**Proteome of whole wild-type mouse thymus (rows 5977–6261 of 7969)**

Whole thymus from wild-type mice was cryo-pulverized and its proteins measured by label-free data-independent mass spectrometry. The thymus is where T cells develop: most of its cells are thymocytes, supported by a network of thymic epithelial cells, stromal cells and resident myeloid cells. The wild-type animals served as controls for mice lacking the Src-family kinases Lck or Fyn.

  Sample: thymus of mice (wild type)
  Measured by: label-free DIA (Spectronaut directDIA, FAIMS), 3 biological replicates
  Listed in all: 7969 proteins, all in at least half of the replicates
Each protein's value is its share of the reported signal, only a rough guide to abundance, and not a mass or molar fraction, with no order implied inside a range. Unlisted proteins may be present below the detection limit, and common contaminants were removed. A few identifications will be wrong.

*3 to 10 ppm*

  9930111J21Rik1
  Abl1
  Abraxas1
  Acad10
  Acd
  Adam17
  Adss1
  Afap1l2
  Aff3
  Afm
  Aldh5a1
  Aldob
  Alg10b
  Alg9
  Ambra1
  Amz2
  Anapc10
  Ankrd27
  Ankrd40
  Ap4e1
  Ap4s1
  Ap5z1
  Apoc3
  Arhgef40
  Arid3a
  Arsa
  Asdurf
  Ash1l
  Atf2
  Atg101
  Bcap29
  Bcl9l
  Bcor
  Brd9
  Brpf3
  C1galt1
  Ca13
  Carmil1
  Casc3
  Caskin2
  Cav2
  Ccl19
  Cd37
  Cd40
  Cdin1
  Cemip2
  Cenpq
  Cep350
  Cep85
  Ces1f
  Cfap418
  Chchd1
  Chtf8
  Clec3b
  Cmbl
  Cmip
  Coq7
  Cul7
  Cyb5r4
  Cyp2e1
  Dcp2
  Ddrgk1
  Ddx19b
  Dennd1b
  Dgat1
  Dhrsx
  Dmac2l
  Dnajb12
  Dnajb2
  Drosha
  Dusp11
  Ears2
  Echdc3
  Epb41l5
  Epdr1
  Epg5
  Erc1
  Erlec1
  Esco2
  Esrp1
  Ext2
  F8a1
  Fam78a
  Fbxo21
  Fbxo28
  Fbxo4
  Fchsd2
  Fhl1
  Fkbp11
  Fnip1
  Foxk2
  Foxo1
  Fra10ac1
  Ftsj1
  Fundc1
  Gabarapl1
  Gas6
  Gatc
  Gca
  Gclm
  Gfer
  Gigyf1
  Glyctk
  Gna12
  Gpc4
  Gpx7
  Gtf2h4
  H2-Q4
  Hmces
  Ibtk
  Ifi202
  Il17ra
  Il2ra
  Ing3
  Itfg1
  Itgad
  Itgae
  Itih1
  Itih5
  Jak2
  Jak3
  Kat2a
  Kbtbd2
  Kcna3
  Kctd18
  Kdm5b
  Kdm5c
  Khnyn
  Kif21a
  Ldlrap1
  Lmf1
  Lpar1
  Lpcat4
  Ltbp4
  Maf1
  Mafk
  Mblac1
  Mblac2
  Mcfd2
  Mcm9
  Mcrs1
  Mdp1
  Med31
  Mettl9
  Mical3
  Mid1
  Mindy2
  Misp
  Mkln1
  Mkrn2
  Mllt3
  Mppe1
  Mrm3
  Mrpl27
  Mrpl33
  Mrps24
  Mtbp
  Mtfr1
  Mthfsl
  Mtif3
  Mtmr10
  Mtmr14
  Mtss1
  Mul1
  Mutyh
  Mvb12a
  Naa80
  Nars2
  Nfib
  Nfic
  Nfkbie
  Nmd3
  Nol12
  Notch1
  Nubp1
  Ogg1
  Osbpl1a
  Otud5
  Paat
  Pacs2
  Pafah2
  Pak4
  Pank3
  Peds1
  Pex12
  Pfkfb4
  Pgpep1
  Pik3c2a
  Pik3ip1
  Pikfyve
  Plcb4
  Plekho1
  Polr2m
  Polr3e
  Pon3
  Pop7
  Ppl
  Pptc7
  Prdm10
  Prkx
  Prmt9
  Procr
  Prrc2b
  Pstpip2
  Ptgis
  Ptpn13
  Ptprj
  Rab24
  Rab31
  Rabgap1l
  Rasip1
  Rbfa
  Rbm43
  Rdh13
  Rere
  Retreg3
  Rex1bd
  Rlim
  Rmnd1
  Rnasel
  Rpp21
  Rpusd4
  Rrp36
  Rtn4ip1
  Samsn1
  Scarf2
  Scd1
  Sema4c
  Setd6
  Sfxn2
  Shprh
  Sidt2
  Skap2
  Slc11a2
  Slc25a19
  Slc30a1
  Slc35c1
  Slc9a6
  Smg7
  Smo
  Snx14
  Snx20
  Spats2l
  Spg7
  Spint1
  Srek1
  Srxn1
  Stk38l
  Stx3
  Stxbp6
  Sult1a1
  Tada3
  Taf15
  Tars3
  Tbxas1
  Tcf4
  Tfb1m
  Tgfb1
  Thnsl1
  Timmdc1
  Tle4
  Tmc6
  Tmed3
  Tmem104
  Tmem167b
  Tns2
  Tomm40l
  Tpcn1
  Txnrd2
  Ube3b
  Uevld
  Usp38
  Vav3
  Wwox
  Xaf1
  Xxylt1
  Yes1
  Zcchc4
  Zdhhc5
  Zdhhc6
  Zfp292
  Zfp729a
  Zfp866
  Zkscan3
  Zyg11b